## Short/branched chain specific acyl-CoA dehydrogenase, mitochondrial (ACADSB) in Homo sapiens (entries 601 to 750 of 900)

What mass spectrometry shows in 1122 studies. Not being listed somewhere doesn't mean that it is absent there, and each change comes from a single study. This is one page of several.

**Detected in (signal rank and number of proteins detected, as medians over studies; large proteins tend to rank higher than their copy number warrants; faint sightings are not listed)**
HK-2 cells | rank 3000 of 4600 (2 studies, 2900 to 3100)
MD55A3 cells | rank 3900 of 7700 (1 study)
iPSC-derived myoblasts | rank 3400 of 5700 (1 study)
SaOS-2 cells | rank 3300 of 5400 (2 studies, 2200 to 4400)
iPSC-derived midbrain progenitor cells | rank 3700 of 6700 (1 study)
iPS cells | rank 3000 of 4300 (3 studies, 1600 to 5000)
LM2 cells | rank 3900 of 7400 (1 study)
LUHMES cells | rank 3100 of 4700 (2 studies, 2400 to 3800)
myotubes | rank 3200 of 4800 (1 study)
UT-7 cells | rank 3500 of 5900 (1 study)
OCI-Ly1 cells | rank 4100 of 7900 (1 study)
N/TERT keratinocytes | rank 3200 of 4700 (1 study)
Ramos cells | rank 3100 of 4500 (3 studies, 1600 to 3700)
iPSC-derived cardioids | rank 3100 of 4600 (1 study)
lentoid bodies | rank 4400 of 8700 (1 study)
MFM223 and MDA-MB-231 cells | rank 3900 of 6900 (1 study)
vertebra | rank 3500 of 5700 (1 study)
Mono-Mac-6 cells | rank 3600 of 6000 (1 study)
SK-N-BE(2)-C cells | rank 3200 of 4700 (1 study)
head and neck squamous cell carcinoma tumor | rank 4500 of 9200 (1 study)
HEL92.1.7 cells | rank 3600 of 5800 (1 study)
KURAMOCHI cells | rank 3400 of 5100 (1 study)
articular chondrocytes | rank 4100 of 7200 (1 study)
foreskin fibroblasts | rank 3400 of 5100 (2 studies, 1800 to 5000)
MDA-MB-468 cells | rank 4500 of 8800 (2 studies, 4500 to 4600)
LPS141 cells | rank 3900 of 6600 (1 study)
umbilical vein endothelial cells | rank 3700 of 5900 (2 studies, 3700 to 3800)
HT-29 cells | rank 4700 of 9100 (3 studies, 2100 to 5900)
fibroblasts (Homo sapiens with Murine respirovirus) | rank 4200 of 7300 (1 study)
dermal microvascular endothelial cells | rank 4100 of 6700 (2 studies, 3800 to 4300)
SEM cells | rank 4500 of 8100 (1 study)
DKFZ-BT66 cells | rank 3800 of 5700 (1 study)
bronchial epithelial cells (Homo sapiens with Severe acute respiratory syndrome coronavirus 2) | rank 3700 of 5400 (1 study)
iPSC-derived endothelial cells | rank 4200 of 6700 (1 study)
OECM-1 cells | rank 4200 of 6700 (1 study)
cancer cell lines | rank 4300 of 6900 (2 studies, 3800 to 4800)
HCCLM3 cells | rank 4000 of 5800 (1 study)
blastocyst | rank 3900 of 5800 (1 study)
HUVEC-CS cells | rank 4100 of 5900 (1 study)
urothelial cells | rank 4900 of 7500 (1 study)
urothelial cells (Homo sapiens with BK polyomavirus) | rank 5000 of 7500 (1 study)
EBC-1 cells | rank 4900 of 7100 (1 study)
trophectoderm-like cells | rank 5700 of 8600 (1 study)

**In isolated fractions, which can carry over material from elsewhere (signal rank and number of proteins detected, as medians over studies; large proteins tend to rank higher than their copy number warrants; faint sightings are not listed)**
liver, low-speed pellet | rank 100 of 3600 (1 study)
liver, mitochondria | rank 39 of 480 (1 study)
SH-SY5Y cells, mitochondria | rank 240 of 3000 (1 study)
liver, RIPA-insoluble fraction | rank 180 of 1600 (1 study)
liver, RIPA-soluble fraction | rank 220 of 2200 (1 study)
liver, S9 fraction | rank 140 of 850 (1 study)
HEK293T cells, mitochondria | rank 340 of 2800 (3 studies, 180 to 460)
HepG2 cells, mitochondria | rank 280 of 1700 (1 study)
kidney tubulointerstitium, extracellular matrix-enriched fraction | rank 270 of 1500 (1 study)
glomerulus, cellular fraction | rank 330 of 2300 (1 study)
U2OS cells, mitochondrial membranes | rank 420 of 3600 (1 study)
liver, microsomes | rank 460 of 3800 (1 study)
kidney tubulointerstitium, cellular fraction | rank 340 of 2000 (1 study)
HEK293 cells, mitochondria | rank 430 of 2900 (7 studies, 170 to 650)
angular gyrus, sarkosyl-insoluble fraction | rank 750 of 7500 (1 study)
T128 cells, cell surface | rank 470 of 2800 (1 study)
retinal pigment epithelium, mitochondria-enriched fraction | rank 640 of 4100 (1 study)
MIHA cells, extracellular vesicles | rank 420 of 1800 (1 study)
umbilical vein endothelial cells, mitochondria | rank 570 of 2900 (1 study)
MIA PaCa-2 cells, soluble fraction | rank 490 of 2000 (1 study)
HEK293F cells, cytoplasm | rank 830 of 5700 (1 study)
K562 cells, mitochondria | rank 640 of 3100 (1 study)
HCT116 cells, nucleus | rank 790 of 4700 (1 study)
U2OS cells, mitochondria-enriched membranes | rank 720 of 3900 (1 study)
fibroblasts, mitochondria-enriched membranes | rank 650 of 3100 (1 study)
retina, lysis buffer extract | rank 780 of 4400 (1 study)
AMO-1 cells, cell surface | rank 640 of 2600 (1 study)
glioblastoma cells, mitochondria-associated membranes | rank 1100 of 7500 (1 study)
HAP1 cells, mitochondria | rank 700 of 2700 (1 study)
HD-MB03 cells, nucleus | rank 620 of 2200 (1 study)
U2OS cells, mitochondria | rank 620 of 2100 (1 study)
EBV B lymphoblastoid cells, cell surface | rank 710 of 2700 (1 study)
HEK293 cells, soluble fraction | rank 880 of 4200 (1 study)
Huh7 cells, cytoplasm | rank 1100 of 5700 (1 study)
HEK293F cells, microsomes | rank 850 of 3500 (1 study)
PC-3 cells, extracellular vesicles | rank 910 of 3600 (1 study)
LNCaP cells, extracellular vesicles | rank 970 of 3800 (1 study)
LAPC-4 cells, extracellular vesicles | rank 1200 of 5600 (1 study)
angular gyrus, Sarkosyl-soluble fraction | rank 1100 of 4000 (1 study)
cerebral cortex, synaptoneurosomes | rank 1200 of 5400 (1 study)
iPSC-derived cortical neurons, insoluble fraction | rank 970 of 3200 (1 study)
PC-3 cells, membranes | rank 1200 of 4600 (1 study)
metastatic melanoma tissue, extracellular vesicles | rank 1500 of 6000 (1 study)
spinal cord, synaptoneurosomes | rank 1500 of 5500 (1 study)
fibroblasts, organelles | rank 1800 of 6700 (1 study)
engineered vascular tissue, ECM-enriched extract (guanidine) | rank 2100 of 7800 (1 study)
engineered vascular tissue, soluble extract | rank 2400 of 8100 (1 study)

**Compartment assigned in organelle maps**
mitochondrion | U2OS cells, NCI-H1975 cells, NCI-H2009 cells, Flp-In 293 cells, MRC-5 cells, fibroblasts, liver, HEK293 cells, SGBS adipocytes, THP-1 cells, iNeurons, iPSC-CMs, CFBE41o- cells, A549 cells

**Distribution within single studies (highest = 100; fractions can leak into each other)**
biliary tract cancer cell lines 100, liver cancer cell lines 71, prostate cancer cell lines 57, endometrium cancer cell lines 49, down to thyroid cancer cells 23
HCC1419 cells 100, T47D cells 25, MCF7 cells 22, CAL-51 cells 22, down to SUM149PT cells 13
MDA-MB-453 cells 100, HCC1599 cells 59, HCC1937 cells 58, SUM185PE cells 55, down to BT-549 cells 22
hepatocytes 100, Kupffer cells 10, hepatic stellate cells 1, liver sinusoidal endothelial cells 1
RKO cells 100, induced pluripotent stem cells 33, HT-29 cells 27
EBV B lymphoblastoid cells cell surface 100, RS4;11 cells cell surface 49, BEL-1 cells cell surface 28, KOPN-8 cells cell surface 13, down to BV-173 cells cell surface 8
KG-1a cells 100, MV4-11 cells 83, ME-1 cells 82, HL-60 cells 81, down to MM1 cells 7
SK-MEL-1 cells 100, A375 cells 85, G-361 cells 55, SH-4 cells 50, down to RPMI-7951 cells 32
TALL-104 cells 100, Kasumi-10 cells 89, COG-LL-356h cells 86, COG-LL-402h cells 85, down to TANOUE cells 32
KYSE-270 cells 100, TT cells 70, COR-L24 cells 31, SU.86.86 cells 30
HepG2 cells 100, Huh7 cells 39, PLC/PRF/5 cells 21, HuH-1 cells 15, down to PH5CH hepatocytes 5
SK-MEL-2 cells 100, NCI-H1975 cells 96, MCF7 cells 81, A431 cells 68, down to K562 cells 24
PANC-1 cells 100, MIA PaCa-2 cells 88, HPAC cells 42, Panc 10.05 cells 38, down to AsPC-1 cells 10
A549 cells 100, LNCaP cells 79, HepG2 cells 79, GAMG cells 65, down to U2OS cells 4
HepG2 cells 100, Huh7 cells 39, PLC/PRF/5 cells 21, HuH-1 cells 16, down to PH5CH cells 5
OVSAHO cells 100, CaOV3 cells 39, IGROV1 cells 38, SK-OV-3 cells 34, down to KURAMOCHI cells 16
fractions of neural stem cells: cytosol 100, whole 75, nucleus 26
MOLM-16 cells 100, K562 cells 59, NOMO-1 cells 35
MCF10A cells 100, MDA-MB-231 cells 22, BT-549 cells 1
fractions of MDA-MB-231 cells: motile vesicles 100, blebbisomes 47, large extracellular vesicles 41, small extracellular vesicles 10

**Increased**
human 1BR3-hTERT immortalized fibroblasts | 6 Gy irradiation (48 h) vs untreated, in PBRM1 knockout cells | 1.6× (n=2)
human 22Rv1 prostate cancer cells vs human RWPE-1 benign prostate epithelial cells | 22Rv1 prostate cancer cells vs benign RWPE-1 cells, both in MEM | 1.5× (n=3)
human A431 epidermoid carcinoma cells | gefitinib (48 h) vs untreated, both with control siRNA | 1.3× (n=3)
human bone marrow-derived mesenchymal stromal cells expanded in culture | adipogenic differentiation (14 days) vs undifferentiated | 1.9× (n=5)
primary human brain microvascular endothelial cells | paraquat (100 µM, 24 h) vs untreated | quantified only in paraquat (n=3)
chronically stimulated human primary CD8+ T cells expanded in culture | TWS119 (7 µmol/L) vs DMSO | 1.6× (n=3)
10-week cortical organoids differentiated from human induced pluripotent stem cells vs human induced pluripotent stem cells (UCLiOO017-A-1 line) | cortical organoids (BrainPhys medium) vs undifferentiated iPSCs | 2.8× (n=3)
normal human dermal fibroblasts cultured in vitro | conversion into adipocyte-like cells vs non-converted fibroblasts | 2.4× (n=6)
human neural stem cells differentiated in culture for 14 days vs human neural stem cells in culture | 14 days of differentiation (PBS) vs undifferentiated | 2× (n=3)
human neocortex-derived neuroepithelial stem cell cultures | 30 days of differentiation vs undifferentiated stem cells | 3.3× (n=3)
human neocortex-derived neuroepithelial stem cell cultures | 60 days of differentiation vs undifferentiated stem cells | 4.6× (n=3)
human neocortex-derived neuroepithelial stem cell cultures | 90 days of differentiation vs undifferentiated stem cells | 5.1× (n=3)
human neocortex-derived neuroepithelial stem cell cultures | 120 days of differentiation vs undifferentiated stem cells | 3.9× (n=2)
adipocytes differentiated in culture from stromal vascular fraction cells of human subcutaneous adipose tissue | rosiglitazone vs solvent control | 4.7× (n=7)
embryoid bodies differentiated from human hi12 iPSCs vs human hi12 induced pluripotent stem cells | embryoid bodies vs iPSCs | 1.3× (n=3)
human EW-1 Ewing sarcoma cells with doxycycline-inducible EWSR1-FLI1 shRNA | doxycycline-induced EWSR1-FLI1 knockdown vs untreated | 1.5× (n=3)
human EW-7 Ewing sarcoma cells with doxycycline-inducible EWSR1-FLI1 shRNA | doxycycline-induced EWSR1-FLI1 knockdown vs untreated | 1.8× (n=3)
human HCC827 lung adenocarcinoma cells | gefitinib-resistant HCC827/GR vs parental HCC827 | 1.9× (n=3)
human HCT116 colorectal cancer cells | CSC-enriched spheroids in serum-free 3D culture vs adherent parental cells in serum-containing medium | 2× (n=3)
human HEK293 cells | MRPS27 knockout vs wild type | 2.6× (n=4)
human HEK293 cells | MRPS31 knockout vs wild type | 2× (n=4)
human HEK293 Flp-In T-REx cells | ATP5MG-tFT vs ILE-Deg-tFT expression | 1.9× (n=4)
human HEK293T cells | TIMMDC1 knockout vs wild type | 1.6× (n=3)
human induced pluripotent stem cells undergoing hepatogenic differentiation | day 12 of hepatogenic differentiation vs day 0 undifferentiated | 5.9× (n=4)
human induced pluripotent stem cells undergoing hepatogenic differentiation | day 12 of HC3X differentiation vs day 0 undifferentiated | 24× (n=4)
human induced pluripotent stem cells undergoing hepatogenic differentiation | day 20 of HC3X differentiation vs day 0 undifferentiated | 19× (n=4)
human HL-60 acute myeloid leukemia cells | venetoclax-azacitidine resistant subline vs parental | quantified only in resistant (n=4)
human HMC3 microglial cells | narciclasine (24 h) vs DMSO | 1.5× (n=3)
human HMC3 microglial cells | Torin2 (24 h) vs DMSO | 1.8× (n=3)
proliferative early-passage human IMR90 lung fibroblasts | Inflachromene (5 days) vs untreated | 1.6× (n=3)
induced hepatocytes differentiated from human iPSCs in culture vs human induced pluripotent stem cells | induced hepatocytes vs iPSCs, both control | 8.9× (n=5)
human hiPSC-derived Ngn2-induced neurons vs human hiPSCs | Ngn2-induced neurons (18 days) vs hiPSCs | 2× (n=2)
H9 human embryonic stem cells differentiating into induced neurons by NGN2 induction | day 2 vs day 0 of neuronal differentiation | 1.5× (n=2)
H9 human embryonic stem cells differentiating into induced neurons by NGN2 induction | day 4 vs day 0 of neuronal differentiation | 1.9× (n=2)
H9 human embryonic stem cells differentiating into induced neurons by NGN2 induction | day 6 vs day 0 of neuronal differentiation | 1.9× (n=2)
H9 human embryonic stem cells differentiating into induced neurons by NGN2 induction | day 8 vs day 0 of neuronal differentiation | 2.2× (n=2); this study has 3 more such comparisons
human iPSC-derived NGN2-induced glial-free excitatory neurons (igNeurons) differentiated from iPSCs | day 40 neurons vs undifferentiated iPSCs | 2.2× (n=3)
human iPSC-derived cells carrying doxycycline-inducible NGN2, cultured feeder-free | day 7 of neuronal induction vs undifferentiated iPSCs | 2.9× (n=3)
human iPSC-derived cells carrying doxycycline-inducible NGN2, cultured feeder-free | day 14 of neuronal induction vs undifferentiated iPSCs | 3.2× (n=3)